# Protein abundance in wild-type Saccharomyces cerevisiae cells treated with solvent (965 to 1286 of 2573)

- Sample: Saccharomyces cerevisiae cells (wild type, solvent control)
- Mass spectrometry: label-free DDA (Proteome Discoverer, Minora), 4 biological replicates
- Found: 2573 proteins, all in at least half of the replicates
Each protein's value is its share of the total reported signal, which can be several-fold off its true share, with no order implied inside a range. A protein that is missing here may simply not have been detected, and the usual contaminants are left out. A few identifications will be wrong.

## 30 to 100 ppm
gene,protein id,name
AAC1,P04710,"ADP,ATP carrier protein 1"
ABF1,P14164,ARS-binding factor 1
ABP140,Q08641,tRNA(Thr) (cytosine(32)-N(3))-methyltransferase
ABZ1,P37254,Aminodeoxychorismate synthase
ACO2,P39533,"Homocitrate dehydratase, mitochondrial"
ADY2,P25613,Accumulation of dyads protein 2
AIM21,P40563,Altered inheritance of mitochondria protein 21
ALG12,P53730,"Dol-P-Man:Man(7)GlcNAc(2)-PP-Dol alpha-1,6-mannosyltransferase"
ALG9,P53868,"Alpha-1,2-mannosyltransferase ALG9"
ALT1,P52893,"Alanine aminotransferase, mitochondrial"
AOS1,Q06624,DNA damage tolerance protein RHC31
APL2,P36000,AP-1 complex subunit beta-1
APM3,P38153,AP-3 complex subunit mu
ARA2,Q04212,D-arabinose 1-dehydrogenase
ARE2,P53629,Sterol O-acyltransferase 2
ARO3,P14843,"Phospho-2-dehydro-3-deoxyheptonate aldolase, phenylalanine-inhibited"
ARP4,P80428,Actin-related protein 4
ATG33,Q06485,Autophagy-related protein 33
ATO3,Q12359,Ammonia transport outward protein 3
ATP17,Q06405,"ATP synthase subunit f, mitochondrial"
BCP1,Q06338,Protein BCP1
BDF1,P35817,Bromodomain-containing factor 1
BNA1,P47096,"3-hydroxyanthranilate 3,4-dioxygenase"
BNA4,P38169,Kynurenine 3-monooxygenase
BNA6,P43619,Nicotinate-nucleotide pyrophosphorylase [carboxylating]
BRE5,P53741,UBP3-associated protein BRE5
CAB2,P40506,Phosphopantothenate--cysteine ligase CAB2
CAB3,P36076,Coenzyme A biosynthesis protein 3
CAJ1,P39101,Protein CAJ1
CBP4,P37267,Assembly factor CBP4
CBP6,P07253,Cytochrome B pre-mRNA-processing protein 6
CCS1,P40202,Superoxide dismutase 1 copper chaperone
CDC14,Q00684,Tyrosine-protein phosphatase CDC14
CDC53,Q12018,Cell division control protein 53
CDC55,Q00362,Protein phosphatase PP2A regulatory subunit B
CDC73,Q06697,Cell division control protein 73
CKI1,P20485,Choline kinase
CMC2,Q3E7A4,COX assembly mitochondrial protein 2
CMK2,P22517,Calcium/calmodulin-dependent protein kinase II
CMP2,P14747,Serine/threonine-protein phosphatase 2B catalytic subunit A2
CNA1,P23287,Serine/threonine-protein phosphatase 2B catalytic subunit A1
COX6,P00427,"Cytochrome c oxidase subunit 6, mitochondrial"
CPR5,P35176,Peptidyl-prolyl cis-trans isomerase D
CPR7,P47103,Peptidyl-prolyl cis-trans isomerase CYP7
CTR1,P49573,Copper transport protein CTR1
CUE5,Q08412,Ubiquitin-binding protein CUE5
CYB5,P40312,Cytochrome b5
DBP3,P20447,ATP-dependent RNA helicase DBP3
DBP8,P38719,ATP-dependent RNA helicase DBP8
DIA4,P38705,"Serine--tRNA ligase, mitochondrial"
DJP1,P40564,DnaJ-like protein 1
DLD2,P46681,D-2-hydroxyglutarate--pyruvate transhydrogenase DLD2
DOM34,P33309,Protein DOM34
DST1,P07273,Transcription elongation factor S-II
DUF1,Q99247,DUB-associated factor 1
DUS3,Q06053,tRNA-dihydrouridine(47) synthase [NAD(P)(+)]
ECM29,P38737,Proteasome component ECM29
EDC3,P39998,Enhancer of mRNA-decapping protein 3
ELO3,P40319,Fatty acid elongase 3
ELP2,P42935,Elongator complex protein 2
EMP24,P32803,Endosomal protein P24B
EMP70,P32802,Transmembrane 9 superfamily member 1
ENP1,P38333,Essential nuclear protein 1
ENT2,Q05785,Epsin-2
ERG11,P10614,Lanosterol 14-alpha demethylase CYP51
ERG12,P07277,Mevalonate kinase
ERG2,P32352,C-8 sterol isomerase ERG2
ERG26,P53199,"Sterol-4-alpha-carboxylate 3-dehydrogenase ERG26, decarboxylating"
ERG3,P32353,Delta(7)-sterol 5(6)-desaturase ERG3
ESS1,P22696,Peptidyl-prolyl cis-trans isomerase ESS1
FIS1,P40515,Mitochondrial fission 1 protein
FMP10,P40098,Uncharacterized mitochondrial membrane protein FMP10
FMP52,P40008,"Protein FMP52, mitochondrial"
FRA1,Q07825,Putative Xaa-Pro aminopeptidase FRA1
FSF1,Q12029,Sideroflexin FSF1
GAS3,Q03655,"Probable 1,3-beta-glucanosyltransferase GAS3"
GCD6,P32501,Translation initiation factor eIF2B subunit epsilon
GCN20,P43535,Protein GCN20
GCN3,P14741,Translation initiation factor eIF2B subunit alpha
GET1,P53192,Golgi to ER traffic protein 1
GIM5,Q04493,Prefoldin subunit 5
GPA1,P08539,Guanine nucleotide-binding protein alpha-1 subunit
GPM2,Q12008,Phosphoglycerate mutase 2
GRH1,Q04410,GRASP65 homolog protein 1
GRX2,P17695,Glutaredoxin-2
GSC2,P40989,"1,3-beta-glucan synthase component GSC2"
GSP2,P32836,GTP-binding nuclear protein GSP2/CNR2
GUP1,P53154,Membrane-bound O-acyltransferase GUP1
GUT1,P32190,Glycerol kinase
HAS1,Q03532,ATP-dependent RNA helicase HAS1
HBS1,P32769,Elongation factor 1 alpha-like protein
HEK2,P38199,Heterogeneous nuclear rnp K-like protein 2
HEM3,P28789,Porphobilinogen deaminase
HIS4,P00815,Histidine biosynthesis trifunctional protein
HIS5,P07172,Histidinol-phosphate aminotransferase
HOS3,Q02959,Histone deacetylase HOS3
HPA3,P39979,D-amino-acid N-acetyltransferase HPA3
HRP1,Q99383,Nuclear polyadenylated RNA-binding protein 4
HTZ1,Q12692,Histone H2A.Z
IAH1,P41734,Isoamyl acetate-hydrolyzing esterase
IDP3,P53982,Isocitrate dehydrogenase [NADP]
IKI1,P38874,Elongator complex protein 5
INP53,Q12271,Polyphosphatidylinositol phosphatase INP53
KTR1,P27810,"Alpha-1,2 mannosyltransferase KTR1"
KTR3,P38130,Probable mannosyltransferase KTR3
LAG2,Q92325,Cullin-associated NEDD8-dissociated protein 1 homolog
LAS17,Q12446,Proline-rich protein LAS17
LCB2,P40970,Serine palmitoyltransferase 2
LDO45,P40218,Lipid droplet organization protein LDO45
LEU9,Q12166,"2-isopropylmalate synthase 2, mitochondrial"
LSB3,P43603,LAS seventeen-binding protein 3
LSG1,P53145,Large subunit GTPase 1
LYS21,Q12122,"Homocitrate synthase, mitochondrial"
LYS4,P49367,"Homoaconitase, mitochondrial"
MAM33,P40513,Mitochondrial acidic protein MAM33
MAP1,Q01662,Methionine aminopeptidase 1
MCD4,P36051,GPI ethanolamine phosphate transferase 1
MCY1,P53206,Putative mitochondrial cysteine synthase
MDY2,Q12285,Ubiquitin-like protein MDY2
MET13,P53128,Methylenetetrahydrofolate reductase 2
MGE1,P38523,"GrpE protein homolog, mitochondrial"
MGM1,P32266,"Dynamin-like GTPase MGM1, mitochondrial"
MGM101,P32787,Mitochondrial genome maintenance protein MGM101
MIA40,P36046,Mitochondrial intermembrane space import and assembly protein 40
MIC19,P43594,MICOS complex subunit MIC19
MIC26,P50087,MICOS subunit MIC26
MIC27,P50945,MICOS complex subunit MIC27
MMT2,Q08970,Mitochondrial metal transporter 2
MNN11,P46985,"Probable alpha-1,6-mannosyltransferase MNN11"
MNN2,P38069,"Alpha-1,2-mannosyltransferase MNN2"
MNN5,P46982,"Alpha-1,2-mannosyltransferase MNN5"
MNN9,P39107,Mannan polymerase complexes subunit MNN9
MNP1,P53163,Large ribosomal subunit protein bL12m
MRI1,Q06489,Methylthioribose-1-phosphate isomerase
MRP1,P10662,Small ribosomal subunit protein mS43
MRPL11,P36521,Large ribosomal subunit protein uL10m
MRPL17,P36528,Large ribosomal subunit protein mL46
MRPL28,P36527,Large ribosomal subunit protein mL40
MRPL4,P36517,Large ribosomal subunit protein uL29m
MRPS28,P21771,Small ribosomal subunit protein uS15m
MRX9,Q07349,MIOREX complex component 9
MSC6,Q08818,"Meiotic sister-chromatid recombination protein 6, mitochondrial"
MSC7,P38694,Putative aldehyde dehydrogenase-like protein YHR039C
MSE1,P48525,"Glutamate--tRNA ligase, mitochondrial"
MYO2,P19524,Myosin-2
NAB3,P38996,Nuclear polyadenylated RNA-binding protein 3
NAM9,P27929,Small ribosomal subunit protein uS4m
NAS6,P50086,Probable 26S proteasome regulatory subunit p28
NCA2,Q12374,Nuclear control of ATPase protein 2
NFU1,P32860,"NifU-like protein, mitochondrial"
NIT3,P49954,Omega-amidase NIT3
NMA111,P53920,Pro-apoptotic serine protease NMA111
NMD3,P38861,60S ribosomal export protein NMD3
NNR1,P40165,NAD(P)H-hydrate epimerase
NOG2,P53742,Nucleolar GTP-binding protein 2
NSG2,P53898,Protein NSG2
NTA1,P40354,Protein N-terminal amidase
NUG1,P40010,Nuclear GTP-binding protein NUG1
NUP1,P20676,Nucleoporin NUP1
NUP133,P36161,Nucleoporin NUP133
NUP145,P49687,Nucleoporin NUP145
NUP188,P52593,Nucleoporin NUP188
NUP57,P48837,Nucleoporin NUP57
NUP60,P39705,Nucleoporin NUP60
NUP84,P52891,Nucleoporin NUP84
NVJ2,Q06833,Nucleus-vacuole junction protein 2
OSH2,Q12451,Oxysterol-binding protein homolog 2
OSM1,P21375,Fumarate reductase 2
PAP1,P29468,Poly(A) polymerase
PDR16,P53860,Phosphatidylinositol transfer protein PDR16
PDX1,P16451,"Pyruvate dehydrogenase complex protein X component, mitochondrial"
PEX3,P28795,Peroxisomal biogenesis factor 3
PEX30,Q06169,Peroxisomal membrane protein PEX30
PGD1,P40356,Mediator of RNA polymerase II transcription subunit 3
PHO81,P17442,Phosphate system positive regulatory protein PHO81
PLB1,P39105,Lysophospholipase 1
PMR1,P13586,Calcium-transporting ATPase 1
PMT4,P46971,Dolichyl-phosphate-mannose--protein mannosyltransferase 4
POA1,P38218,ADP-ribose 1''-phosphate phosphatase
POP2,P39008,Poly(A) ribonuclease POP2
PRC1,P00729,Carboxypeptidase Y
PRD1,P25375,Saccharolysin
PRE4,P30657,Proteasome subunit beta type-7
PRP43,P53131,Pre-mRNA-splicing factor ATP-dependent RNA helicase PRP43
PSP2,P50109,Protein PSP2
PTC7,P38797,"Protein phosphatase 2C homolog 7, mitochondrial"
PUF3,Q07807,mRNA-binding protein PUF3
PUN1,Q06991,Protein PUN1
PUP1,P25043,Proteasome subunit beta type-2
PWP1,P21304,Periodic tryptophan protein 1
PXP1,P39994,2-hydroxyacyl-CoA lyase
QCR8,P08525,"Cytochrome b-c1 complex subunit 8, mitochondrial"
QNS1,P38795,Glutamine-dependent NAD(+) synthetase
RAD23,P32628,UV excision repair protein RAD23
RBG2,P53295,Ribosome-interacting GTPase 2
RCF1,Q03713,"Respiratory supercomplex factor 1, mitochondrial"
RCN2,Q12044,Regulator of calcineurin 2
REH1,Q06709,Cytoplasmic 60S subunit biogenesis factor REH1
RFC2,P40348,Replication factor C subunit 2
RFS1,P38234,Protein RFS1
RHO3,Q00245,GTP-binding protein RHO3
RHO5,P53879,GTP-binding protein RHO5
RIB3,Q99258,"3,4-dihydroxy-2-butanone 4-phosphate synthase"
RIB4,P50861,"6,7-dimethyl-8-ribityllumazine synthase"
RIM20,Q12033,pH-response regulator protein palA/RIM20
RMD9,P53140,"RNA-binding protein RMD9, mitochondrial"
RML2,P32611,Large ribosomal subunit protein uL2m
RNY1,Q02933,Ribonuclease T2-like
RPA135,P22138,DNA-directed RNA polymerase I subunit RPA135
RPD3,P32561,Histone deacetylase RPD3
RPL14B,P38754,Large ribosomal subunit protein eL14B
RPL22A,P05749,Large ribosomal subunit protein eL22A
RPL33B,P41056,Large ribosomal subunit protein eL33B
RPL36B,O14455,Large ribosomal subunit protein eL36B
RPL37A,P49166,Large ribosomal subunit protein eL37A
RPL37B,P51402,Large ribosomal subunit protein eL37B
RPL39,P04650,Large ribosomal subunit protein eL39
RPL7B,Q12213,Large ribosomal subunit protein uL30B
RPL9A,P05738,Large ribosomal subunit protein uL6A
RPP2B,P02400,Large ribosomal subunit protein P2B
RPS14B,P39516,Small ribosomal subunit protein uS11B
RPS9A,O13516,Small ribosomal subunit protein uS4A
RRP9,Q06506,Ribosomal RNA-processing protein 9
RSC8,P43609,Chromatin structure-remodeling complex protein RSC8
RSM25,P40496,Small ribosomal subunit protein mS23
RSM7,P47150,Small ribosomal subunit protein uS7m
RTS1,P38903,Serine/threonine-protein phosphatase 2A 56 kDa regulatory subunit delta isoform
SAM50,P53969,Sorting assembly machinery 50 kDa subunit
SCW4,P53334,Probable family 17 glucosidase SCW4
SEC12,P11655,Guanine nucleotide-exchange factor SEC12
SEC6,P32844,Exocyst complex component SEC6
SEC63,P14906,Protein translocation protein SEC63
SER33,P40510,D-3-phosphoglycerate dehydrogenase 2
SFB3,P38810,SED5-binding protein 3
SFH5,P47008,Phosphatidylinositol transfer protein SFH5
SHE4,P51534,SWI5-dependent HO expression protein 4
SHS1,Q07657,Seventh homolog of septin 1
SIT4,P20604,Serine/threonine-protein phosphatase PP1-1
SKI3,P17883,Superkiller protein 3
SKP1,P52286,Suppressor of kinetochore protein 1
SLA1,P32790,Actin cytoskeleton-regulatory complex protein SLA1
SLC1,P33333,1-acyl-sn-glycerol-3-phosphate acyltransferase
SLM4,P38247,Protein SLM4
SLT2,Q00772,Mitogen-activated protein kinase SLT2/MPK1
SLY1,P22213,Protein SLY1
SNF4,P12904,5'-AMP-activated protein kinase subunit gamma
SNF7,P39929,Vacuolar-sorting protein SNF7
SNU13,P39990,13 kDa ribonucleoprotein-associated protein
SOL2,P37262,6-phosphogluconolactonase-like protein 2
SOL3,P38858,6-phosphogluconolactonase 3
SPG1,P50088,Stationary phase gene 1 protein
SPG4,Q04438,Stationary phase protein 4
SPN1,Q06505,Transcription factor SPN1
SRM1,P21827,Guanine nucleotide exchange factor SRM1
SRP14,P38985,Signal recognition particle subunit SRP14
SSH1,P38353,Sec sixty-one protein homolog
SSO2,P39926,Protein SSO2
SSQ1,Q05931,"Iron-sulfur cluster biogenesis chaperone, mitochondrial"
STE23,Q06010,A-factor-processing enzyme
SUB1,P54000,RNA polymerase II transcriptional coactivator SUB1
SUR7,P54003,Protein SUR7
TDA3,P38758,Putative oxidoreductase TDA3
TED1,P40533,Protein TED1
THI6,P41835,Thiamine biosynthetic bifunctional enzyme
TIM11,P81449,"ATP synthase subunit e, mitochondrial"
TIP20,P33891,Protein transport protein TIP20
TMA17,Q12513,Translation machinery-associated protein 17
TMA20,P89886,Translation machinery-associated protein 20
TMA22,P47089,Translation machinery-associated protein 22
TOM20,P35180,Mitochondrial import receptor subunit TOM20
TPA1,P40032,"Prolyl 3,4-dihydroxylase TPA1"
TPK2,P06245,cAMP-dependent protein kinase type 2
TRM1,P15565,"tRNA (guanine(26)-N(2))-dimethyltransferase, mitochondrial"
TRM732,Q03496,tRNA (32-2'-O)-methyltransferase regulator TRM732
TSA2,Q04120,Peroxiredoxin TSA2
TWF1,P53250,Twinfilin-1
TY1A-OL,Q92392,Transposon Ty1-OL Gag polyprotein
UBC1,P21734,Ubiquitin-conjugating enzyme E2 1
UBC4,P15731,Ubiquitin-conjugating enzyme E2 4
UBP15,P50101,Ubiquitin carboxyl-terminal hydrolase 15
UBP3,Q01477,Ubiquitin carboxyl-terminal hydrolase 3
URA10,P30402,Orotate phosphoribosyltransferase 2
UTP13,Q05946,U3 small nucleolar RNA-associated protein 13
UTP14,Q04500,U3 small nucleolar RNA-associated protein 14
UTP7,P40055,U3 small nucleolar RNA-associated protein 7
VID27,P40157,Vacuolar import and degradation protein 27
VIP1,Q06685,Inositol hexakisphosphate and diphosphoinositol-pentakisphosphate kinase
VMA8,P32610,V-type proton ATPase subunit D
VPS21,P36017,Vacuolar protein sorting-associated protein 21
VPS4,P52917,Vacuolar protein sorting-associated protein 4
VPS74,Q06385,Vacuolar protein sorting-associated protein 74
VTC1,P40046,Vacuolar transporter chaperone complex subunit 1
VTC2,P43585,Vacuolar transporter chaperone complex subunit 2
WBP1,P33767,Dolichyl-diphosphooligosaccharide--protein glycosyltransferase subunit WBP1
XPT1,P47165,Xanthine phosphoribosyltransferase 1
YAK1,P14680,Dual specificity protein kinase YAK1
YAR1,P46683,Ankyrin repeat-containing protein YAR1
YBL036C,P38197,Pyridoxal phosphate homeostasis protein
YCK2,P23292,Casein kinase I homolog 2
YDR262W,Q12331,FAS1 domain-containing protein YDR262W
YGP1,P38616,Protein YGP1
YGR201C,P42936,Putative elongation factor 1 gamma homolog
YGR250C,P53316,Uncharacterized RNA-binding protein YGR250C
YHI9,P38765,Uncharacterized isomerase YHI9
YHR112C,P38716,Uncharacterized trans-sulfuration enzyme YHR112C
YIL108W,P40483,Putative zinc metalloproteinase YIL108W
YIP3,P53633,Prenylated Rab acceptor 1
YJL055W,P47044,LOG family protein YJL055W
YKL050C,P35736,Uncharacterized protein YKL050C
YKL100C,P34248,Probable intramembrane protease YKL100C
YKL187C,P34231,Uncharacterized protein YKL187C
YLR179C,Q06252,Uncharacterized protein YLR179C
YLR257W,Q06146,Uncharacterized protein YLR257W
YLR326W,Q06170,Uncharacterized membrane protein YLR326W
YML6,P51998,Large ribosomal subunit protein uL4m
YMR31,P19955,"Alpha-ketoglutarate dehydrogenase subunit 4, mitochondrial"
YNL115C,P53925,Uncharacterized vacuolar membrane protein YNL115C
YOR289W,Q12012,Uncharacterized protein YOR289W
YPK2,P18961,Serine/threonine-protein kinase YPK2/YKR2
YPT6,Q99260,GTP-binding protein YPT6
YRO2,P38079,Protein YRO2
YSA1,Q01976,ADP-ribose pyrophosphatase